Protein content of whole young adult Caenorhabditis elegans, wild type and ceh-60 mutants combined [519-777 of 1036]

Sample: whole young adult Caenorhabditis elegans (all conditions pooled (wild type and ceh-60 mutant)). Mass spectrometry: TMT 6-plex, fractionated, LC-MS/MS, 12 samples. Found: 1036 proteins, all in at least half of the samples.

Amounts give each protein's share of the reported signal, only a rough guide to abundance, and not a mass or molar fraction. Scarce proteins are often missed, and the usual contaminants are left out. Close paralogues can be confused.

rank,gene,protein_id,name,abundance (%),found_in
519,zig-12,Q21465,2 (Zwei) IG domain protein,0.032,12/12
520,rpt-2,O16368,Probable 26S proteasome regulatory subunit 4,0.032,12/12
521,hadb-1,P34255,Probable 3-ketoacyl-CoA thiolase,0.032,12/12
522,dnj-13,Q20774,DNaJ domain (Prokaryotic heat shock protein),0.032,12/12
523,trd-1,P41842,Tetratricopeptide repeat-containing protein trd-1,0.032,12/12
524,ttr-16,P55955,Transthyretin-like protein 16,0.031,12/12
525,alh-13,P54889,Probable delta-1-pyrroline-5-carboxylate synthase,0.031,12/12
526,dao-2,Q86LS4,Dauer or Aging adult Overexpression,0.031,12/12
527,eef-1B.1,P34460,Probable elongation factor 1-beta/1-delta 1,0.031,12/12
528,fkb-1,F1LIM6,Peptidylprolyl isomerase,0.031,12/12
529,tcc-1,Q9GRZ9,Transmembrane and Coiled-Coil protein,0.031,12/12
530,agxt-1,Q94055,Serine--pyruvate aminotransferase,0.031,12/12
531,ttr-2,P34500,Transthyretin-like protein 2,0.031,12/12
532,atad-3,Q20748,ATPase family AAA domain-containing protein 3,0.03,12/12
533,dars-1,Q03577,"Aspartate--tRNA ligase, cytoplasmic",0.03,12/12
534,T20B12.7,P41847,Anamorsin homolog,0.03,12/12
535,C18E9.4,Q18095,NADH dehydrogenase [ubiquinone] 1 beta subcomplex subunit 3,0.03,12/12
536,ima-3,Q19969,Importin subunit alpha-3,0.029,12/12
537,asp-2,Q86NE0,ASpartyl Protease,0.029,12/12
538,eif-3.D,P30642,Eukaryotic translation initiation factor 3 subunit D,0.029,12/12
539,tba-4,G5EDD4,Tubulin alpha chain,0.029,12/12
540,deb-1,P19826,Vinculin,0.029,12/12
541,CELE_T02D1.8,G5ECA7,DUF4440 domain-containing protein,0.029,12/12
542,nuo-6,Q23098,NADH Ubiquinone Oxidoreductase,0.029,12/12
543,CELE_T03F1.11,P91423,EF-hand domain-containing protein,0.029,6/12
544,lars-1,Q09996,Leucine--tRNA ligase,0.029,12/12
545,csq-1,Q20203,Calsequestrin,0.029,12/12
546,ndua-5,Q18359,Probable NADH dehydrogenase [ubiquinone] 1 alpha subcomplex subunit 5,0.029,12/12
547,ifb-2,Q19286,Intermediate filament protein ifb-2,0.029,12/12
548,irg-7,A0A131MBU3,Protein irg-7,0.029,12/12
549,fkb-2,Q9U2Q8,Peptidylprolyl isomerase,0.029,12/12
550,CELE_Y71H2AR.1,Q9BL27,Thioredoxin domain-containing protein 17,0.029,12/12
551,CELE_Y63D3A.7,Q9XWG2,NADH dehydrogenase [ubiquinone] 1 alpha subcomplex subunit 2,0.029,12/12
552,cisd-1,Q5FC71,CDGSH Iron Sulfur Domain protein homolog,0.028,12/12
553,sax-7,Q18100,Sensory AXon guidance,0.028,12/12
554,gst-20,G5EC71,Glutathione S-Transferase,0.028,12/12
555,CELE_H06I04.3,Q5CCJ3,rRNA methyltransferase,0.028,12/12
556,cox-6A,Q20779,"Cytochrome c oxidase subunit 6A, mitochondrial",0.028,12/12
557,hrpa-1,Q22037,Heterogeneous nuclear ribonucleoprotein A1,0.028,12/12
558,F53E2.2,Q07750,"Actin-depolymerizing factor 1, isoforms a/b",0.028,12/12
559,kin-2,P30625,cAMP-dependent protein kinase regulatory subunit,0.028,12/12
560,nkb-3,Q9XUY5,Probable sodium/potassium-transporting ATPase subunit beta-3,0.028,12/12
561,ads-1,O45218,Alkyldihydroxyacetonephosphate synthase,0.028,12/12
562,C43E11.9,P91154,60S ribosome subunit biogenesis protein NIP7 homolog,0.028,12/12
563,C06A6.4,Q17686,Aminoacylase,0.027,12/12
564,ttr-51,O62289,TransThyretin-Related family domain,0.027,12/12
565,ctps-1,G5EC98,CTP synthase,0.027,12/12
566,men-1,Q9U296,Malic enzyme,0.027,12/12
567,col-92,Q9XVG3,COLlagen,0.027,12/12
568,txdc-12.2,Q9N5S7,ThioredoXin Domain Containing protein homolog,0.027,12/12
569,cbs-1,G5EFH8,Cystathionine beta-synthase cbs-1,0.027,12/12
570,dpy-11,G5EC91,DumPY: shorter than wild-type,0.027,12/12
571,ucr-2.2,Q22370,Ubiquinol-Cytochrome c oxidoReductase complex,0.027,12/12
572,ctc-2,P24894,Cytochrome c oxidase subunit 2,0.027,12/12
573,CELE_F49E2.5,Q6BEV6,Nucleolar protein 16,0.027,12/12
574,cmd-1,O16305,Calmodulin,0.027,12/12
575,hsp-12.2,P34328,Heat shock protein Hsp-12.2,0.026,12/12
576,pyc-1,O17732,Pyruvate carboxylase 1,0.026,12/12
577,imp-2,P49049,Intramembrane protease 2,0.026,12/12
578,lbp-5,O01814,Fatty acid-binding protein homolog 5,0.026,12/12
579,ctsa-3.1,P52716,Serine carboxypeptidase ctsa-3.1,0.026,12/12
580,gst-5,Q09596,Probable glutathione S-transferase 5,0.026,12/12
581,ttr-15,Q22288,Transthyretin-like protein 15,0.026,12/12
582,ttr-45,Q2EEM8,TransThyretin-Related family domain,0.026,12/12
583,C39B5.5,C2BR91,Cystatin,0.026,12/12
584,cpl-1,O45734,Cathepsin L-like,0.025,12/12
585,cpr-5,P43509,Cathepsin B-like cysteine proteinase 5,0.025,12/12
586,rpn-1,Q9GZH5,26S proteasome non-ATPase regulatory subunit 2,0.025,12/12
587,eps-8,Q7YTG2,EPS (Human endocytosis) related,0.025,12/12
588,drr-2,O45781,Dietary Restriction Response (WT but not eat-2 lifespan increased),0.025,12/12
589,clp-1,P34308,Calpain clp-1,0.025,12/12
590,dpy-18,Q10576,Prolyl 4-hydroxylase subunit alpha-1,0.025,12/12
591,ncs-2,P36609,Neuronal calcium sensor 2,0.025,12/12
592,CELE_Y37E3.17,H2L0N9,"Dimethylglycine dehydrogenase, mitochondrial",0.025,12/12
593,dbt-1,Q23571,"Lipoamide acyltransferase component of branched-chain alpha-keto acid dehydrogenase complex, mitochondrial",0.024,12/12
594,CELE_Y48G8AL.5,Q9BL15,tRNA (cytosine(34)-C(5))-methyltransferase,0.024,12/12
595,pfn-3,Q21193,Profilin-3,0.024,12/12
596,skr-3,G5EE67,Skp1-related protein,0.024,12/12
597,lsm-3,Q9U1W8,U6 snRNA-associated Sm-like protein LSm3,0.024,12/12
598,asp-6,O01530,Aspartic protease 6,0.024,12/12
599,ddx-17,Q9XUW5,DEAD boX helicase homolog,0.024,12/12
600,ZK1098.4,P34604,Translation initiation factor eIF2B subunit alpha,0.024,12/12
601,pbs-7,P90868,Proteasome subunit beta,0.024,12/12
602,mrps-9,P34388,Small ribosomal subunit protein uS9m,0.023,12/12
603,CELE_K06G5.1,Q9XUT9,VWFA domain-containing protein,0.023,12/12
604,CELE_T28D6.6,G5EGL2,Developmentally-regulated GTP-binding protein 1,0.023,12/12
605,ech-7,Q9NEZ8,Enoyl-CoA Hydratase,0.023,12/12
606,B0272.3,P41938,Probable 3-hydroxyacyl-CoA dehydrogenase B0272.3,0.023,12/12
607,unc-43,O62305,Calcium/calmodulin-dependent protein kinase type II,0.023,12/12
608,SRP54,G5EE80,Signal recognition particle 54 kDa protein,0.023,12/12
609,rbm-26,A0A2K5ATT0,RNA Binding Motif protein homolog,0.023,12/12
610,vha-16,Q95YD5,V-type proton ATPase subunit,0.023,12/12
611,nep-22,Q22763,NEPrilysin metallopeptidase family,0.023,12/12
612,maph-1.1,P91859,Microtubule-associated protein homolog maph-1.1,0.023,12/12
613,tln-1,A0A0K3ATT6,I/LWEQ domain-containing protein,0.023,12/12
614,csr-1,Q27GU1,Chromosome-Segregation and RNAi deficient,0.023,12/12
615,copb-1,Q9TYL9,Coatomer subunit beta,0.022,12/12
616,erm-1,G5EES2,Moesin/ezrin/radixin homolog 1,0.022,12/12
617,CELE_T02G5.7,Q22101,Acetyl-CoA C-acetyltransferase,0.022,12/12
618,C14B9.2,P34329,Probable protein disulfide-isomerase A4,0.022,12/12
619,mlc-4,Q09510,Myosin regulatory light chain,0.022,12/12
620,CELE_F42A10.5,Q20310,Protein CDV3 homolog,0.022,12/12
621,dhs-25,Q19246,"DeHydrogenases, Short chain",0.022,12/12
622,epi-1,Q21313,Laminin-like protein epi-1,0.022,12/12
623,CELE_F25H2.4,Q93568,MPN domain-containing protein,0.022,12/12
624,skr-2,G5EDD8,Skp1-related protein,0.022,12/12
625,dod-19,A0A0K3AVF2,Downstream Of DAF-16 (Regulated by DAF-16),0.022,6/12
626,C42D4.1,Q18577,SXP/RAL-2 family protein Ani s 5-like cation-binding domain-containing protein,0.022,12/12
627,apb-1,Q9N4F3,AP complex subunit beta,0.022,12/12
628,C37C3.2,Q22918,Eukaryotic translation initiation factor 5,0.022,12/12
629,prg-1,P90786,Piwi-like protein,0.022,12/12
630,abcf-1,Q19554,"ABC transporter, class F",0.022,12/12
631,C05C10.3,Q09450,"Probable succinyl-CoA:3-ketoacid coenzyme A transferase, mitochondrial",0.022,12/12
632,ccar-1,A0A0S4XR43,CCAR1 homolog,0.022,6/12
633,gst-13,Q22814,Glutathione S-Transferase,0.022,12/12
634,ucr-2.1,G5ED31,Ubiquinol-Cytochrome c oxidoReductase complex,0.022,12/12
635,aagr-3,Q9U3F8,Acid Alpha Glucosidase Relate,0.022,6/12
636,CELE_T27E9.2,O45864,Cytochrome b-c1 complex subunit 6,0.021,12/12
637,F38B2.4,Q20140,Adenylate kinase isoenzyme 1,0.021,12/12
638,ubh-4,Q09444,Ubiquitin carboxyl-terminal hydrolase ubh-4,0.021,12/12
639,C34B2.8,O44955,NADH dehydrogenase [ubiquinone] 1 alpha subcomplex subunit 13,0.021,7/12
640,nuo-4,Q21233,"NADH dehydrogenase [ubiquinone] 1 alpha subcomplex subunit 10, mitochondrial",0.021,12/12
641,unc-44,Q17489,Trans-sialidase,0.021,12/12
642,nkb-1,Q93235,Sodium/potassium-transporting ATPase subunit beta-1,0.021,12/12
643,mtch-1,H2KYJ5,MiTochondrial Carrier Homolog,0.021,12/12
644,rpt-6,Q9XTT9,26S proteasome regulatory subunit 8,0.021,12/12
645,fln-2,A0A0K3ASM8,FiLamiN (Actin binding protein) homolog,0.021,6/12
646,kdp-1,Q95PZ1,KASH (Klarsicht/ANC-1/Syne Homology) Domain Protein,0.021,12/12
647,dnj-29,Q9U1V9,DNaJ domain (Prokaryotic heat shock protein),0.021,12/12
648,eif-3.G,Q19706,Eukaryotic translation initiation factor 3 subunit G,0.021,12/12
649,hmg-1.1,G5EFV4,HMG box domain-containing protein,0.021,12/12
650,cpz-2,P92005,CathePsin Z,0.021,12/12
651,wago-1,Q21770,Argonaute protein wago-1,0.021,12/12
652,pas-1,O17586,Proteasome subunit alpha type-6,0.02,6/12
653,snr-2,P91918,Probable small nuclear ribonucleoprotein-associated protein B,0.02,6/12
654,sec-23,Q9U2Z1,Protein transport protein SEC23,0.02,12/12
655,C36A4.4,Q18493,Probable UDP-N-acetylglucosamine pyrophosphorylase,0.02,12/12
656,dad-1,P52872,Dolichyl-diphosphooligosaccharide--protein glycosyltransferase subunit dad-1,0.02,12/12
657,CELE_F55B11.2,O17891,DUF19 domain-containing protein,0.02,12/12
658,acs-4,Q20121,Fatty Acid CoA Synthetase family,0.02,12/12
659,toe-1,Q23495,HEAT repeat-containing protein 1 homolog,0.02,12/12
660,CELE_Y53G8AL.2,Q9N3H3,"NADH dehydrogenase [ubiquinone] 1 alpha subcomplex subunit 9, mitochondrial",0.02,12/12
661,garr-1,Q9TYK1,Probable H/ACA ribonucleoprotein complex subunit 1-like protein,0.02,12/12
662,gst-36,Q09607,Probable glutathione S-transferase gst-36,0.02,12/12
663,alh-3,G5ECV9,10-formyltetrahydrofolate dehydrogenase,0.02,12/12
664,dnj-19,O16303,DNaJ domain (Prokaryotic heat shock protein),0.02,12/12
665,CELE_F17A9.4,O16214,NADH:flavin oxidoreductase/NADH oxidase N-terminal domain-containing protein,0.02,6/12
666,mog-2,Q9BLB6,Probable U2 small nuclear ribonucleoprotein A',0.019,12/12
667,eif-3.F,Q18967,Eukaryotic translation initiation factor 3 subunit F,0.019,12/12
668,gpd-4/gpd-1,P17331,Glyceraldehyde-3-phosphate dehydrogenase 4,0.019,6/12
669,dhs-6,Q09979,"DeHydrogenases, Short chain",0.019,6/12
670,ned-8,Q93725,Ubiquitin-like protein NEDD8,0.019,12/12
671,B0491.5,Q17512,Complex I-B14.7,0.019,12/12
672,phy-2,Q20065,Prolyl 4-hydroxylase subunit alpha-2,0.019,12/12
673,cdkr-3,Q9U2Y2,CDK5RAP3 protein homolog,0.019,12/12
674,tars-1,P52709,"Threonine--tRNA ligase, cytoplasmic",0.019,12/12
675,snr-1,Q17348,Small nuclear ribonucleoprotein Sm D3,0.019,12/12
676,perm-2,O44145,PERMeable eggshell,0.019,12/12
677,Y43F8C.13,Q9XWN7,Nucleoside hydrolase,0.018,6/12
678,2O16,G5EC67,2O16,0.018,12/12
679,CELE_T23E7.2,L8E6J9,Aggrecan core protein,0.018,12/12
680,srpa-72,P91240,Signal recognition particle subunit SRP72,0.018,12/12
681,pcn-1,O02115,Proliferating cell nuclear antigen,0.018,12/12
682,ugt-22,Q9U3Q6,UDP-glucuronosyltransferase,0.018,12/12
683,dlc-1,Q22799,"Dynein light chain 1, cytoplasmic",0.018,12/12
684,W03F9.1,O16999,Zinc finger protein ZPR1 homolog,0.018,12/12
685,pbs-5,Q9XUV0,Proteasome subunit pbs-5,0.018,12/12
686,haly-1,Q20502,Histidine ammonia-lyase,0.018,12/12
687,acdh-9,Q95YB2,Acyl CoA DeHydrogenase,0.018,12/12
688,gas-1,Q93873,"Probable NADH dehydrogenase [ubiquinone] iron-sulfur protein 2, mitochondrial",0.018,12/12
689,let-70,P35129,Ubiquitin-conjugating enzyme E2 2,0.017,12/12
690,uso-1,Q2EEM5,USO1 (Yeast transport protein) homolog,0.017,6/12
691,laf-1,D0PV95,ATP-dependent RNA helicase laf-1,0.017,12/12
692,his-74,Q27532,Histone H3.3-like type 2,0.017,12/12
693,got-2.2,Q17994,Aspartate aminotransferase,0.017,12/12
694,atln-1,U4PLG5,ATLastiN (Endoplasmic reticulum GTPase) related,0.017,12/12
695,asg-2,Q18803,"Probable ATP synthase subunit g 2, mitochondrial",0.017,12/12
696,nsun-1,Q9TYV5,26S rRNA (cytosine-C(5))-methyltransferase nsun-1,0.017,12/12
697,lpd-5,Q9N4L8,LiPid Depleted,0.017,12/12
698,mrps-26,Q95QS3,"Mitochondrial Ribosomal Protein, Small",0.017,12/12
699,CELE_F21C10.9,Q19661,N-acetyltransferase domain-containing protein,0.017,12/12
700,F26H9.5,P91856,Probable phosphoserine aminotransferase,0.017,12/12
701,CELE_K02F3.9,Q21151,DUF148 domain-containing protein,0.017,6/12
702,dao-5,Q9XVS4,Nucleolar protein dao-5,0.017,6/12
703,CELE_Y71F9AL.9,Q9N4I3,CUE domain-containing protein,0.017,12/12
704,pfd-4,Q17435,Probable prefoldin subunit 4,0.017,12/12
705,CELE_T24H7.2,Q22758,Hypoxia up-regulated protein 1,0.016,12/12
706,ubql-1,G5EFF7,Ubiquilin,0.016,12/12
707,tni-3,Q9XUN9,Troponin I 3,0.016,6/12
708,saps-1,B2D6K9,Serine/threonine-protein phosphatase 6 regulatory subunit,0.016,12/12
709,CELE_K10C3.5,O17944,Elongation factor-like 1,0.016,12/12
710,gpdh-2,P34517,Probable glycerol-3-phosphate dehydrogenase 2,0.016,12/12
711,nuo-2,Q86NC2,NADH Ubiquinone Oxidoreductase,0.016,6/12
712,fipr-21,Q20277,FIP (Fungus-Induced Protein) Related,0.016,6/12
713,C02D5.4,D7SFI3,Glutathione S-transferase omega,0.016,12/12
714,snap-1,Q18921,SNAP (Soluble NSF Attachment Protein) homolog,0.016,12/12
715,B0334.3,Q17475,2-hydroxyacyl-CoA lyase,0.016,12/12
716,cope-1,O62246,Coatomer subunit epsilon,0.016,12/12
717,C18B2.5,Q18076,G domain-containing protein,0.016,12/12
718,cpn-4,O44727,Calponin-homology (CH) domain-containing protein,0.016,12/12
719,rpn-2,Q18115,26S proteasome non-ATPase regulatory subunit 1,0.016,12/12
720,erfa-3,O45622,Eukaryotic Release FActor homolog,0.016,12/12
721,abce-1,Q9U2K8,"ABC transporter, class E",0.016,12/12
722,ruvb-1,O17607,RuvB-like 1,0.016,6/12
723,mpc-2,O01578,Probable mitochondrial pyruvate carrier 2,0.016,6/12
724,col-140,Q19813,COLlagen,0.016,12/12
725,famh-136,P30629,FAM161 homolog famh-136,0.016,12/12
726,ule-2,Q067X2,Uterine Lumin Expressed/locailized,0.016,6/12
727,hmg-12,G5EDQ2,High mobility group protein hmg-12,0.016,12/12
728,nex-3,Q27473,Annexin,0.015,12/12
729,CELE_W05H9.1,L8E833,Lysosome-Related Organelle protein,0.015,12/12
730,F08B12.4,Q19191,Uncharacterized protein F08B12.4,0.015,12/12
731,emc-2,O76630,EMC Endoplasmic Membrane protein Complex (Yeast EMC) homolog,0.015,12/12
732,vbh-1,Q9N3F4,Vasa-and Belle-like Helicase,0.015,12/12
733,C15H9.9,Q18032,Protein sleepless,0.015,6/12
734,nog-1,O44411,Nucleolar GTP-binding protein 1,0.015,12/12
735,wars-1,G5EDY2,Tryptophanyl(W) Amino-acyl tRNA Synthetase,0.015,12/12
736,hpo-29,Q8WTL6,"N-alpha-acetyltransferase 16, NatA auxiliary subunit",0.015,12/12
737,CELE_E02D9.1,Q8MXD9,K Homology domain-containing protein,0.015,6/12
738,CELE_R151.2,Q95QB6,ribose-phosphate diphosphokinase,0.015,12/12
739,phb-2,P50093,Mitochondrial prohibitin complex protein 2,0.015,12/12
740,sip-1,Q20363,Stress-induced protein 1,0.015,12/12
741,pgp-1,P34712,Multidrug resistance protein pgp-1,0.015,12/12
742,CELE_F53H1.4,Q86MG4,PHD-type domain-containing protein,0.015,6/12
743,CELE_F56A8.3,Q95ZS5,Disease resistance R13L4/SHOC-2-like LRR domain-containing protein,0.015,12/12
744,cysl-1,Q93244,Cysteine synthase 1,0.015,12/12
745,cpn-1,G5EFB5,CPN-1,0.015,12/12
746,rps-28,Q95Y04,Small ribosomal subunit protein eS28,0.015,12/12
747,dhs-12,G5EG13,"DeHydrogenases, Short chain",0.014,12/12
748,C16A3.5,Q18036,NADH dehydrogenase [ubiquinone] 1 beta subcomplex subunit 9,0.014,12/12
749,let-711,Q20937,CCR4-NOT transcription complex subunit let-711,0.014,6/12
750,eif-2gamma,Q95XR0,Eukaryotic Initiation Factor,0.014,12/12
751,pmp-5,H2L035,Peroxisomal Membrane Protein related,0.014,12/12
752,otub-1,Q9XVR6,Ubiquitin thioesterase otubain-like,0.014,6/12
753,ddp-1,Q9N408,Mitochondrial import inner membrane translocase subunit Tim8,0.014,12/12
754,ragc-1,G5EGB3,RAs-related GTP binding protein C homolog,0.014,6/12
755,rpn-9,Q22253,"Proteasome Regulatory Particle, Non-ATPase-like",0.014,6/12
756,nars-1,Q19722,"Asparagine--tRNA ligase, cytoplasmic",0.014,12/12
757,cas-1,H2L023,Adenylyl cyclase-associated protein,0.014,12/12
758,tomm-22,O17287,Mitochondrial import receptor subunit TOM22 homolog,0.014,12/12
759,imb-1,Q9BIB8,IMportin Beta family,0.014,12/12
760,fkb-3,O16309,Peptidylprolyl isomerase,0.014,12/12
761,cdr-4,G5EDZ7,CaDmium Responsive,0.014,12/12
762,faah-4,Q9U217,Monoglyceride lipase faah-4,0.014,12/12
763,CELE_Y45F10B.13,G5EGA2,Chitin-binding type-2 domain-containing protein,0.014,12/12
764,umps-1,G5EDZ2,Uridine 5'-monophosphate synthase,0.013,12/12
765,dnc-1,E2JKY8,DyNactin Complex component,0.013,12/12
766,mca-3,U4PMD6,Calcium-transporting ATPase,0.013,12/12
767,dnj-11,Q94216,DNaJ domain (Prokaryotic heat shock protein),0.013,12/12
768,eif-3.E,O61820,Eukaryotic translation initiation factor 3 subunit E,0.013,12/12
769,sqv-4,Q19905,UDP-glucose 6-dehydrogenase,0.013,6/12
770,catp-8,P90747,Probable manganese-transporting ATPase catp-8,0.013,6/12
771,vha-14,P34462,V-type proton ATPase subunit D,0.013,12/12
772,pab-2,Q19579,Polyadenylate-binding protein,0.013,6/12
773,mrps-22,Q9U3Q0,"Mitochondrial Ribosomal Protein, Small",0.013,6/12
774,CELE_Y54F10AM.5,Q9BL03,NADH dehydrogenase [ubiquinone] 1 alpha subcomplex subunit 8,0.013,12/12
775,mtr-4,Q23223,mRNA transport homolog 4,0.013,12/12
776,ZK1307.1,Q09359,Uncharacterized protein ZK1307.1,0.013,6/12
777,anp-1,Q1HB04,Aminopeptidase,0.013,6/12